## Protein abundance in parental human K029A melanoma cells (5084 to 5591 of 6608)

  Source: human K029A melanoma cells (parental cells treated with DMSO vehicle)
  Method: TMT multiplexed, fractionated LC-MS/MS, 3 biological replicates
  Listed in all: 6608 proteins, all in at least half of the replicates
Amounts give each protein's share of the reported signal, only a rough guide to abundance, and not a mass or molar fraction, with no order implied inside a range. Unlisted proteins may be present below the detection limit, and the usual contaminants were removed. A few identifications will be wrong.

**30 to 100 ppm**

| gene name | description |
| --- | --- |
| ADI1 | Acireductone dioxygenase |
| ADISSP | Adipose-secreted signaling protein |
| ADPGK | ADP-dependent glucokinase |
| AGAP3 | Arf-GAP with GTPase, ANK repeat and PH domain-containing protein 3 |
| ALKBH6 | Probable RNA/DNA demethylase ALKBH6 |
| AMD1 | S-adenosylmethionine decarboxylase proenzyme |
| AMZ2 | Archaemetzincin-2 |
| ANK2 | Ankyrin-2 |
| ANPEP | Aminopeptidase N |
| AP1S2 | AP-1 complex subunit sigma-2 |
| APBB2 | Amyloid beta precursor protein binding family B member 2 |
| ARIH2 | E3 ubiquitin-protein ligase ARIH2 |
| ARSE | Arylsulfatase E |
| ASF1A | Histone chaperone ASF1A |
| ASXL3 | Putative Polycomb group protein ASXL3 |
| ATP13A3 | Polyamine-transporting ATPase 13A3 |
| ATP5IF1 | ATPase inhibitor, mitochondrial |
| ATP6V0C | V-type proton ATPase 16 kDa proteolipid subunit c |
| B3GAT3 | Galactosylgalactosylxylosylprotein 3-beta-glucuronosyltransferase 3 |
| BANF1 | Barrier-to-autointegration factor |
| BCAR3 | Breast cancer anti-estrogen resistance protein 3 |
| BCL10 | B-cell lymphoma/leukemia 10 |
| BCL7C | B-cell CLL/lymphoma 7 protein family member C |
| BCL9L | B-cell CLL/lymphoma 9-like protein |
| BCOR | BCL-6 corepressor |
| BLOC1S5 | Biogenesis of lysosome-related organelles complex 1 subunit 5 |
| BORCS5 | BLOC-1-related complex subunit 5 |
| C11orf68 | UPF0696 protein C11orf68 |
| C1D | Nuclear nucleic acid-binding protein C1D |
| C2CD5 | C2 domain-containing protein 5 |
| C5orf24 | UPF0461 protein C5orf24 |
| CALB2 | Calretinin |
| CCDC127 | Coiled-coil domain-containing protein 127 |
| CCDC138 | Coiled-coil domain-containing protein 138 |
| CCNE2 | G1/S-specific cyclin-E2 |
| CD81 | Tetraspanin |
| CDCA5 | Sororin |
| CDCA7L | Cell division cycle-associated 7-like protein |
| CDK19 | Cyclin-dependent kinase 19 |
| CENPI | Centromere protein I |
| CENPP | Centromere protein P |
| CENPS | Centromere protein S |
| CERS2 | Ceramide synthase 2 |
| CHMP3 | Charged multivesicular body protein 3 |
| CHP1 | Calcineurin B homologous protein 1 |
| CHSY1 | Chondroitin sulfate synthase 1 |
| CIB1 | Calcium and integrin-binding protein 1 |
| CLIP4 | CAP-Gly domain-containing linker protein 4 |
| CNOT4 | CCR4-NOT transcription complex subunit 4 |
| COL19A1 | Collagen alpha-1(XIX) chain |
| COL5A2 | Collagen alpha-2(V) chain |
| COLGALT2 | Procollagen galactosyltransferase 2 |
| COMMD2 | COMM domain-containing protein 2 |
| COP1 | E3 ubiquitin-protein ligase COP1 |
| CRELD1 | Protein disulfide isomerase CRELD1 |
| CRTC3 | CREB-regulated transcription coactivator 3 |
| CTU1 | Cytoplasmic tRNA 2-thiolation protein 1 |
| CUL7 | Cullin-7 |
| CUL9 | Cullin-9 |
| DHRS7B | Dehydrogenase/reductase SDR family member 7B |
| DNAAF2 | Protein kintoun |
| DNAJC25 | DnaJ homolog subfamily C member 25 |
| DPH1 | 2-(3-amino-3-carboxypropyl)histidine synthase subunit 1 |
| DPH5 | Diphthine methyl ester synthase |
| DR1 | Protein Dr1 |
| DROSHA | Ribonuclease 3 |
| DUS1L | tRNA-dihydrouridine(16/17) synthase [NAD(P)(+)]-like |
| DUS2 | tRNA-dihydrouridine(20) synthase [NAD(P)+]-like |
| DUSP10 | Dual specificity protein phosphatase 10 |
| DUSP12 | Dual specificity protein phosphatase 12 |
| DZIP3 | E3 ubiquitin-protein ligase DZIP3 |
| ECE1 | Endothelin-converting enzyme 1 |
| ECHDC1 | Ethylmalonyl-CoA decarboxylase |
| ECI2 | Enoyl-CoA delta isomerase 2 |
| EDEM3 | ER degradation-enhancing alpha-mannosidase-like protein 3 |
| EIF1AD | Probable RNA-binding protein EIF1AD |
| EMC2 | ER membrane protein complex subunit 2 |
| ENG | Endoglin |
| ERCC6 | DNA excision repair protein ERCC-6 |
| ERG28 | Ergosterol biosynthetic protein 28 homolog |
| ERICH1 | Glutamate-rich protein 1 |
| ESRRA | Steroid hormone receptor ERR1 |
| ETV4 | ETS translocation variant 4 |
| EXOSC2 | Exosome complex component RRP4 |
| F5H5P2 | 2-oxoisovalerate dehydrogenase subunit alpha |
| FAM120B | Constitutive coactivator of peroxisome proliferator-activated receptor gamma |
| FAM210A | Protein FAM210A |
| FAM83H | Protein FAM83H |
| FAM98C | Protein FAM98C |
| FBXW5 | F-box/WD repeat-containing protein 5 |
| FNIP1 | Folliculin-interacting protein 1 |
| GAB1 | GRB2-associated-binding protein 1 |
| GARRE1 | Granule associated Rac and RHOG effector protein 1 |
| GBA2 | Non-lysosomal glucosylceramidase |
| GDE1 | Glycerophosphodiester phosphodiesterase 1 |
| GEMIN6 | Gem-associated protein 6 |
| GJA9-MYCBP | c-Myc-binding protein |
| GOLPH3L | Golgi phosphoprotein 3-like |
| GPALPP1 | GPALPP motifs-containing protein 1 |
| GPN1 | GPN-loop GTPase 1 |
| GRPEL2 | GrpE protein homolog 2, mitochondrial |
| GULP1 | PTB domain-containing engulfment adapter protein 1 |
| HAUS1 | HAUS augmin-like complex subunit 1 |
| HAUS4 | HAUS augmin-like complex subunit 4 |
| HEATR6 | HEAT repeat-containing protein 6 |
| HLA-F | HLA class I histocompatibility antigen, alpha chain F |
| HSCB | Iron-sulfur cluster co-chaperone protein HscB |
| IL6ST | Interleukin-6 receptor subunit beta |
| ISCA1 | Iron-sulfur cluster assembly 1 homolog, mitochondrial |
| ITGA1 | Integrin alpha-1 |
| ITGA3 | Integrin alpha-3 |
| JAM3 | Junctional adhesion molecule C |
| KAT14 | Cysteine-rich protein 2-binding protein |
| KDM4A | Lysine-specific demethylase 4A |
| KHDRBS3 | KH domain-containing, RNA-binding, signal transduction-associated protein 3 |
| KIAA0930 | Uncharacterized protein KIAA0930 |
| KLHL13 | Kelch-like protein 13 |
| KYAT1 | Cysteine conjugate-beta lyase cytoplasmic (Glutamine transaminase K, kyneurenine aminotransferase), isoform CRA_b |
| LDLRAP1 | Low density lipoprotein receptor adapter protein 1 |
| LGALSL | Galectin-related protein |
| LNPK | Endoplasmic reticulum junction formation protein lunapark |
| LPXN | Leupaxin |
| LTBR | Tumor necrosis factor receptor superfamily member 3 |
| LY75 | Lymphocyte antigen 75 |
| MAD2L1BP | MAD2L1-binding protein |
| MAP3K4 | Mitogen-activated protein kinase kinase kinase 4 |
| MAP4K5 | Mitogen-activated protein kinase kinase kinase kinase 5 |
| MAPDA | N6-Methyl-AMP deaminase |
| MCAM | Cell surface glycoprotein MUC18 |
| MCC | Colorectal mutant cancer protein |
| METTL1 | tRNA (guanine-N(7)-)-methyltransferase |
| MGAT5 | Alpha-1,6-mannosylglycoprotein 6-beta-N-acetylglucosaminyltransferase A |
| MINDY3 | Ubiquitin carboxyl-terminal hydrolase MINDY-3 |
| MIS18A | Protein Mis18-alpha |
| MOB3A | MOB kinase activator 3A |
| MRPL1 | Large ribosomal subunit protein uL1m |
| MRPL35 | Large ribosomal subunit protein bL35m |
| MRPS33 | Small ribosomal subunit protein mS33 |
| MTF1 | Metal regulatory transcription factor 1 |
| MTFR1L | Mitochondrial fission regulator 1-like |
| MTMR12 | Myotubularin-related protein 12 |
| MTRF1L | Peptide chain release factor 1-like, mitochondrial |
| MYSM1 | Deubiquitinase MYSM1 |
| NAA20 | N-alpha-acetyltransferase 20 |
| NBR1 | Next to BRCA1 gene 1 protein |
| NCOA1 | Nuclear receptor coactivator 1 |
| NDUFA2 | NADH dehydrogenase [ubiquinone] 1 alpha subcomplex subunit 2 |
| NDUFB1 | NADH dehydrogenase [ubiquinone] 1 beta subcomplex subunit 1 |
| NDUFB7 | NADH dehydrogenase [ubiquinone] 1 beta subcomplex subunit 7 |
| NKAP | NF-kappa-B-activating protein |
| NLRP2 | NACHT, LRR and PYD domains-containing protein 2 |
| NNMT | Nicotinamide N-methyltransferase |
| NRDE2 | Nuclear exosome regulator NRDE2 |
| NUDT1 | Oxidized purine nucleoside triphosphate hydrolase |
| NUMB | Protein numb homolog |
| OSBPL10 | Oxysterol-binding protein-related protein 10 |
| OSGEP | tRNA N6-adenosine threonylcarbamoyltransferase |
| OTUD7B | OTU domain-containing protein 7B |
| PBX2 | Pre-B-cell leukemia transcription factor 2 |
| PDXK | Pyridoxal kinase |
| PDZD11 | PDZ domain-containing protein 11 |
| PGM2L1 | Glucose 1,6-bisphosphate synthase |
| PHC1 | Polyhomeotic-like protein 1 |
| PHKB | Phosphorylase b kinase regulatory subunit beta |
| PHKG2 | Phosphorylase b kinase gamma catalytic chain, liver/testis isoform |
| PHLDB3 | Pleckstrin homology-like domain family B member 3 |
| PIGG | GPI ethanolamine phosphate transferase 2, catalytic subunit |
| PIGS | GPI-anchor transamidase component PIGS |
| PIP5K1A | Phosphatidylinositol 4-phosphate 5-kinase type-1 alpha |
| PM20D2 | Xaa-Arg dipeptidase |
| POGK | Pogo transposable element with KRAB domain |
| POLR3H | DNA-directed RNA polymerase III subunit RPC8 |
| PPFIBP2 | Liprin-beta-2 |
| PPOX | Protoporphyrinogen oxidase |
| PPP1R9A | Neurabin-1 |
| PREX1 | Phosphatidylinositol 3,4,5-trisphosphate-dependent Rac exchanger 1 protein |
| PRKD2 | Serine/threonine-protein kinase D2 |
| PRMT7 | Protein arginine N-methyltransferase 7 |
| PRMT9 | Protein arginine N-methyltransferase 9 |
| PRPF18 | Pre-mRNA-splicing factor 18 |
| PTPRG | Receptor-type tyrosine-protein phosphatase gamma |
| RAB20 | Ras-related protein Rab-20 |
| RAB3C | Ras-related protein Rab-3C |
| RABL3 | Rab-like protein 3 |
| RAD51C | DNA repair protein RAD51 homolog 3 |
| RASA2 | Ras GTPase-activating protein 2 |
| RBCK1 | RanBP-type and C3HC4-type zinc finger-containing protein 1 |
| REEP4 | Receptor expression-enhancing protein 4 |
| RFT1 | Man(5)GlcNAc(2)-PP-dolichol translocation protein RFT1 |
| RIGI | Antiviral innate immune response receptor RIG-I |
| RING1 | E3 ubiquitin-protein ligase RING1 |
| RIPK2 | Receptor-interacting serine/threonine-protein kinase 2 |
| RMND1 | Required for meiotic nuclear division protein 1 homolog |
| RNF167 | E3 ubiquitin-protein ligase RNF167 |
| RNF185 | E3 ubiquitin-protein ligase RNF185 |
| RP9 | Retinitis pigmentosa 9 protein |
| RPS19BP1 | Active regulator of SIRT1 |
| RPS27 | Small ribosomal subunit protein eS27 |
| RTEL1 | Regulator of telomere elongation helicase 1 |
| RUFY2 | RUN and FYVE domain-containing protein 2 |
| SASS6 | Spindle assembly abnormal protein 6 homolog |
| SCD | Stearoyl-CoA desaturase |
| SCO1 | Protein SCO1 homolog, mitochondrial |
| SECISBP2 | Selenocysteine insertion sequence-binding protein 2 |
| SELENOH | Selenoprotein H |
| SERGEF | Secretion-regulating guanine nucleotide exchange factor |
| SERINC5 | Serine incorporator 5 |
| SERPINH1 | Serpin H1 |
| SGK3 | Serine/threonine-protein kinase Sgk3 |
| SGPL1 | Sphingosine-1-phosphate lyase 1 |
| SH2B1 | SH2B adapter protein 1 |
| SH3BGRL3 | SH3 domain-binding glutamic acid-rich-like protein 3 |
| SH3GLB1 | Endophilin-B1 |
| SHPRH | E3 ubiquitin-protein ligase SHPRH |
| SHQ1 | Protein SHQ1 homolog |
| SHROOM2 | Protein Shroom2 |
| SIK3 | Serine/threonine-protein kinase SIK3 |
| SIRT6 | NAD-dependent protein deacylase sirtuin-6 |
| SLC20A1 | Sodium-dependent phosphate transporter 1 |
| SLC35A5 | UDP-sugar transporter protein SLC35A5 |
| SMYD2 | N-lysine methyltransferase SMYD2 |
| SNAPC1 | snRNA-activating protein complex subunit 1 |
| SNAPIN | SNARE-associated protein Snapin |
| SNU13 | NHP2-like protein 1 |
| SNX25 | Sorting nexin-25 |
| SORBS3 | Vinexin |
| SOX5 | Transcription factor SOX-5 |
| SP110 | Sp110 nuclear body protein |
| SPRED1 | Sprouty-related, EVH1 domain-containing protein 1 |
| SS18L1 | Calcium-responsive transactivator |
| SSNA1 | Microtubule nucleation factor SSNA1 |
| ST6GALNAC3 | Alpha-N-acetylgalactosaminide alpha-2,6-sialyltransferase 3 |
| STAMBPL1 | AMSH-like protease |
| STAT5B | Signal transducer and activator of transcription 5B |
| STX8 | Syntaxin-8 |
| SUPT20H | Transcription factor SPT20 homolog |
| TAF12 | Transcription initiation factor TFIID subunit 12 |
| TAF1C | TATA box-binding protein-associated factor RNA polymerase I subunit C |
| TAFAZZIN | Tafazzin |
| TANC2 | Protein TANC2 |
| TAX1BP3 | Tax1-binding protein 3 |
| TBC1D10A | TBC1 domain family member 10A |
| TBX3 | T-box transcription factor TBX3 |
| TENT4B | Terminal nucleotidyltransferase 4B |
| TIMM29 | Mitochondrial import inner membrane translocase subunit Tim29 |
| TLK1 | Serine/threonine-protein kinase tousled-like 1 |
| TMEM106B | Transmembrane protein 106B |
| TMEM51 | Transmembrane protein 51 |
| TNC | Tenascin |
| TNIP1 | TNFAIP3-interacting protein 1 |
| TNRC6A | Trinucleotide repeat-containing gene 6A protein |
| TNS2 | Tensin-2 |
| TOP3A | DNA topoisomerase 3-alpha |
| TPP1 | Tripeptidyl-peptidase 1 |
| TPST1 | Protein-tyrosine sulfotransferase 1 |
| TRAF3 | TNF receptor-associated factor 3 |
| TRIT1 | tRNA dimethylallyltransferase |
| TRMT13 | tRNA:m(4)X modification enzyme TRM13 homolog |
| TUBGCP4 | Gamma-tubulin complex component 4 |
| TYW3 | tRNA wybutosine-synthesizing protein 3 homolog |
| UBE2E1 | Ubiquitin-conjugating enzyme E2 E1 |
| UBE2R2 | Ubiquitin-conjugating enzyme E2 R2 |
| UBL5 | Ubiquitin-like protein 5 |
| UQCC2 | Ubiquinol-cytochrome-c reductase complex assembly factor 2 |
| USP54 | Ubiquitin carboxyl-terminal hydrolase 54 |
| UVRAG | UV radiation resistance-associated gene protein |
| VAMP3 | Vesicle-associated membrane protein 3 |
| VANGL1 | Vang-like protein 1 |
| VPS37A | Vacuolar protein sorting-associated protein 37A |
| WDR13 | WD repeat-containing protein 13 |
| WDR19 | WD repeat-containing protein 19 |
| WWTR1 | WW domain-containing transcription regulator protein 1 |
| XPNPEP3 | Xaa-Pro aminopeptidase 3 |
| YEATS4 | YEATS domain-containing protein 4 |
| YIPF6 | Protein YIPF6 |
| YJU2 | Splicing factor YJU2 |
| ZFP36L2 | mRNA decay activator protein ZFP36L2 |
| ZNF316 | Zinc finger protein 316 |
| ZNF444 | Zinc finger protein 444 |
| ZNF579 | Zinc finger protein 579 |
| ZSCAN25 | Zinc finger and SCAN domain-containing protein 25 |
| ZSWIM8 | Zinc finger SWIM domain-containing protein 8 |
| ZZZ3 | ZZ-type zinc finger-containing protein 3 |

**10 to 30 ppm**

| gene name | description |
| --- | --- |
| ABLIM1 | Actin-binding LIM protein 1 |
| ACAD11 | Acyl-CoA dehydrogenase family member 11 |
| ADARB1 | Double-stranded RNA-specific editase 1 |
| AFAP1 | Actin filament-associated protein 1 |
| ALDH1A3 | Retinaldehyde dehydrogenase 3 |
| AMFR | E3 ubiquitin-protein ligase AMFR |
| ANGPTL2 | Angiopoietin-related protein 2 |
| AP3M1 | AP-3 complex subunit mu-1 |
| AP5B1 | AP-5 complex subunit beta-1 |
| ARGLU1 | Arginine and glutamate-rich protein 1 |
| ARL13B | ADP-ribosylation factor-like protein 13B |
| ARL3 | ADP-ribosylation factor-like protein 3 |
| ARL5B | ADP-ribosylation factor-like protein 5B |
| ASTE1 | Asteroid homolog 1 (Drosophila), isoform CRA_c |
| ATPAF2 | ATP synthase mitochondrial F1 complex assembly factor 2 |
| AUH | Methylglutaconyl-CoA hydratase, mitochondrial |
| BIRC2 | Baculoviral IAP repeat-containing protein 2 |
| BORCS7-ASMT | BORCS7-ASMT readthrough (NMD candidate) |
| BRF1 | Transcription factor IIIB 90 kDa subunit |
| C1orf52 | UPF0690 protein C1orf52 |
| C2CD2L | Phospholipid transfer protein C2CD2L |
| CAMKK1 | Calcium/calmodulin-dependent protein kinase kinase 1 |
| CCDC57 | Coiled-coil domain-containing protein 57 |
| CCDC82 | Coiled-coil domain-containing protein 82 |
| CD151 | CD151 antigen |
| CEMIP | Cell migration-inducing and hyaluronan-binding protein |
| CENPK | Centromere protein K |
| CHRAC1 | Chromatin accessibility complex protein 1 |
| CHSY3 | Chondroitin sulfate synthase 3 |
| CLOCK | Circadian locomoter output cycles protein kaput |
| COMMD5 | COMM domain-containing protein 5 |
| COPS7B | COP9 signalosome complex subunit 7b |
| COX6C | Cytochrome c oxidase subunit 6C |
| CUEDC2 | CUE domain-containing protein 2 |
| CWC27 | Spliceosome-associated protein CWC27 homolog |
| DAP | Death-associated protein 1 |
| DAPK3 | Death-associated protein kinase 3 |
| DDHD2 | Triacylglycerol hydrolase DDHD2 |
| DDX11 | ATP-dependent DNA helicase DDX11 |
| DENND4B | DENN domain-containing protein 4B |
| DENND6A | Protein DENND6A |
| DHRS4 | Dehydrogenase/reductase SDR family member 4 |
| DNAJB2 | DnaJ homolog subfamily B member 2 |
| DPY19L1 | Probable C-mannosyltransferase DPY19L1 |
| E9PLN8 | Vitamin K epoxide reductase domain-containing protein |
| EAPP | E2F-associated phosphoprotein |
| EFHD1 | EF-hand domain-containing protein D1 |
| EGFR | Epidermal growth factor receptor |
| ELP4 | Elongator complex protein 4 |
| ETHE1 | Persulfide dioxygenase ETHE1, mitochondrial |
| EXOC6 | Exocyst complex component 6 |
| F11R | Junctional adhesion molecule A |
| F8A1 | 40-kDa huntingtin-associated protein |
| FAHD2A | Oxaloacetate tautomerase FAHD2A, mitochondrial |
| FAM204A | Protein FAM204A |
| FARS2 | Phenylalanine--tRNA ligase, mitochondrial |
| FCHSD2 | F-BAR and double SH3 domains protein 2 |
| FZD6 | Frizzled-6 |
| GALT | Galactose-1-phosphate uridylyltransferase |
| GET4 | Golgi to ER traffic protein 4 homolog |
| GGNBP2 | Gametogenetin-binding protein 2 |
| GJB1 | Gap junction beta-1 protein |
| GNPNAT1 | Glucosamine 6-phosphate N-acetyltransferase |
| GOLGA7 | Golgin subfamily A member 7 |
| GOSR1 | Golgi SNAP receptor complex member 1 |
| GPAT3 | Glycerol-3-phosphate acyltransferase 3 |
| GRAMD1A | GRAM domain-containing protein 1A |
| GSDMD | Gasdermin domain containing 1, isoform CRA_d |
| GYG2 | Glycogenin-2 |
| HDDC2 | 5'-deoxynucleotidase HDDC2 |
| HECTD4 | Probable E3 ubiquitin-protein ligase HECTD4 |
| HLCS | Biotin--protein ligase |
| HMGXB3 | HMG domain-containing protein 3 |
| IFIH1 | Interferon-induced helicase C domain-containing protein 1 |
| IFT172 | Intraflagellar transport protein 172 homolog |
| IFT22 | Intraflagellar transport protein 22 homolog |
| IFT56 | Intraflagellar transport protein 56 |
| INSR | Insulin receptor |
| INTS10 | Integrator complex subunit 10 |
| ISG15 | Ubiquitin-like protein ISG15 |
| JAG1 | Protein jagged-1 |
| KANSL3 | KAT8 regulatory NSL complex subunit 3 |
| KDM5B | Lysine-specific demethylase 5B |
| KIAA1671 | Uncharacterized protein KIAA1671 |
| KIFAP3 | Kinesin-associated protein 3 |
| KLHDC4 | Kelch domain-containing protein 4 |
| KLHL11 | Kelch-like protein 11 |
| KMT2C | Histone-lysine N-methyltransferase 2C |
| KRT19 | Keratin, type I cytoskeletal 19 |
| LAMA4 | Laminin subunit alpha-4 |
| LGMN | Legumain |
| LMTK2 | Serine/threonine-protein kinase LMTK2 |
| LPCAT2 | Lysophosphatidylcholine acyltransferase 2 |
| LRCH4 | Leucine-rich repeat and calponin homology domain-containing protein 4 |
| LYPLAL1 | Lysophospholipase-like protein 1 |
| MAML1 | Mastermind-like protein 1 |
| MANBAL | Protein MANBAL |
| MAP1LC3B | Microtubule-associated protein 1 light chain 3 beta |
| MCOLN1 | Mucolipin-1 |
| MECR | Enoyl-[acyl-carrier-protein] reductase, mitochondrial |
| METTL17 | Ribosome assembly protein METTL17, mitochondrial |
| METTL5 | Methyltransferase-like protein 5 |
| MLLT10 | Protein AF-10 |
| MRM1 | rRNA methyltransferase 1, mitochondrial |
| MRPL34 | 39S ribosomal protein L34, mitochondrial |
| MRPL53 | Large ribosomal subunit protein mL53 |
| MRPS12 | Small ribosomal subunit protein uS12m |
| MRS2 | Magnesium transporter MRS2 homolog, mitochondrial |
| MTA3 | Metastasis-associated protein MTA3 |
| MTM1 | Myotubularin |
| MTMR9 | Myotubularin-related protein 9 |
| MYD88 | Myeloid differentiation primary response protein MyD88 |
| MZT2B | Mitotic-spindle organizing protein 2B |
| NAF1 | H/ACA ribonucleoprotein complex non-core subunit NAF1 |
| NDEL1 | Nuclear distribution protein nudE-like 1 |
| NKX2-5 | Homeobox protein Nkx-2.5 |
| NRBP1 | Nuclear receptor-binding protein |
| NUDT12 | NAD-capped RNA hydrolase NUDT12 |
| NUMBL | Numb-like protein |
| OARD1 | ADP-ribose glycohydrolase OARD1 |
| P3H4 | Endoplasmic reticulum protein SC65 |
| PANK3 | Pantothenate kinase 3 |
| PCNX3 | Pecanex-like protein 3 |
| PDP1 | [Pyruvate dehydrogenase [acetyl-transferring]]-phosphatase 1, mitochondrial |
| PECR | Peroxisomal trans-2-enoyl-CoA reductase |
| PHF20 | PHD finger protein 20 |
| PHF8 | Histone lysine demethylase PHF8 |
| PHLDA3 | Pleckstrin homology-like domain family A member 3 |
| PIBF1 | Progesterone-induced-blocking factor 1 |
| POGLUT1 | Protein O-glucosyltransferase 1 |
| PPM1D | Protein phosphatase 1D |
| PPP1R14B | Protein phosphatase 1 regulatory subunit 14B |
| PRDM10 | PR domain zinc finger protein 10 |
| PRDM15 | PR domain zinc finger protein 15 |
| PRPSAP2 | Phosphoribosyl pyrophosphate synthase-associated protein 2 |
| PSMB8 | Proteasome subunit beta |
| PTCD3 | Small ribosomal subunit protein mS39 |
| PTPRS | Receptor-type tyrosine-protein phosphatase S |
| R3HCC1 | R3H and coiled-coil domain-containing protein 1 |
| RAB11FIP2 | Rab11 family-interacting protein 2 |
| RAB30 | Ras-related protein Rab-30 |
| RAB34 | Ras-related protein Rab-34 |
| RAF1 | RAF proto-oncogene serine/threonine-protein kinase |
| RANBP9 | Ran-binding protein 9 |
| RAPGEF2 | Rap guanine nucleotide exchange factor 2 |
| RCCD1 | RCC1 domain-containing protein 1 |
| RFX5 | DNA-binding protein RFX5 |
| RHOA | Transforming protein RhoA |
| RNF2 | E3 ubiquitin-protein ligase RING2 |
| RPGR | X-linked retinitis pigmentosa GTPase regulator |
| RPUSD4 | Pseudouridylate synthase RPUSD4, mitochondrial |
| RRN3 | RNA polymerase I-specific transcription initiation factor RRN3 |
| SAC3D1 | SAC3 domain-containing protein 1 |
| SAGE1 | Sarcoma antigen 1 |
| SAMD4B | Protein Smaug homolog 2 |
| SATB2 | DNA-binding protein SATB2 |
| SEC22A | Vesicle-trafficking protein SEC22a |
| SH3BP2 | SH3 domain-binding protein 2 |
| SIK2 | Serine/threonine-protein kinase SIK2 |
| SIX5 | Homeobox protein SIX5 |
| SLC12A6 | Solute carrier family 12 member 6 |
| SLC19A1 | Reduced folate transporter |
| SLC25A32 | Solute carrier family 25 member 32 |
| SLC9A6 | Sodium/hydrogen exchanger 6 |
| SLCO4A1 | Solute carrier organic anion transporter family member 4A1 |
| SMAP2 | Stromal membrane-associated protein 2 |
| SMARCB1 | SWI/SNF related, matrix associated, actin dependent regulator of chromatin, subfamily b, member 1, isoform CRA_c |
| SMPD2 | Sphingomyelin phosphodiesterase 2 |
| SNX14 | Sorting nexin-14 |
| SPDL1 | Protein Spindly |
| SPNS1 | Protein spinster homolog 1 |
| SPRYD4 | SPRY domain-containing protein 4 |
| STARD3 | StAR-related lipid transfer protein 3 |
| STARD4 | StAR-related lipid transfer protein 4 |
| STRBP | Spermatid perinuclear RNA-binding protein |
| STX4 | Syntaxin-4 |
| TAF9 | Transcription initiation factor TFIID subunit 9 |
| TARBP1 | tRNA (guanosine(18)-2'-O)-methyltransferase TARBP1 |
| TBC1D9 | TBC1 domain family member 9 |
| TCP11L1 | T-complex protein 11-like protein 1 |
| TDP2 | Tyrosyl-DNA phosphodiesterase 2 |
| TEFM | Transcription elongation factor, mitochondrial |
| TGIF1 | Homeobox protein TGIF1 |
| TMC6 | Transmembrane channel-like protein 6 |
| TMCO3 | Transmembrane and coiled-coil domain-containing protein 3 |
| TMEM126A | Transmembrane protein 126A |
| TMEM205 | Transmembrane protein 205 |
| TMEM9B | Transmembrane protein 9B |
| TOMM20 | Mitochondrial import receptor subunit TOM20 homolog |
| TP53I3 | Quinone oxidoreductase PIG3 |
| TRAPPC13 | Trafficking protein particle complex subunit 13 |
| TRIM3 | Tripartite motif-containing protein 3 |
| TRIM5 | Tripartite motif-containing protein 5 |
| TRIM62 | E3 ubiquitin-protein ligase TRIM62 |
| TRMT10A | tRNA methyltransferase 10 homolog A |
| TSC22D1 | TSC22 domain family protein 1 |
| TSEN54 | tRNA-splicing endonuclease subunit Sen54 |
| TSPAN10 | Tetraspanin |
| TSPAN14 | Tetraspanin-14 |
| TSPAN6 | Tetraspanin-6 |
| TTC9C | Tetratricopeptide repeat protein 9C |
| TTN | Titin |
| TWNK | Twinkle mtDNA helicase |
| UBE2B | Ubiquitin-conjugating enzyme E2 B |
| UCHL3 | Ubiquitin carboxyl-terminal hydrolase isozyme L3 |
| UFC1 | Ubiquitin-fold modifier-conjugating enzyme 1 |
| UNC13B | Protein unc-13 homolog B |
| USP25 | Ubiquitin carboxyl-terminal hydrolase 25 |
| UXS1 | UDP-glucuronic acid decarboxylase 1 |
| VLDLR | Very low-density lipoprotein receptor |
| WBP4 | WW domain-binding protein 4 |
| WDR37 | WD repeat-containing protein 37 |
| WIPF1 | WAS/WASL-interacting protein family member 1 |
| WIPI1 | WD repeat domain phosphoinositide-interacting protein 1 |
| YIF1A | Protein YIF1A |
| ZBTB1 | Zinc finger and BTB domain-containing protein 1 |
| ZBTB40 | Zinc finger and BTB domain-containing protein 40 |
| ZBTB43 | Zinc finger and BTB domain-containing protein 43 |
| ZBTB9 | Zinc finger and BTB domain-containing protein 9 |
| ZCRB1 | Zinc finger CCHC-type and RNA-binding motif-containing protein 1 |
| ZNF420 | Zinc finger protein 420 |
| ZNF507 | ZNF507 protein |
| ZNF845 | Zinc finger protein 845 |
| ZNG1C | Zinc-regulated GTPase metalloprotein activator 1C |
| ZYG11B | Protein zyg-11 homolog B |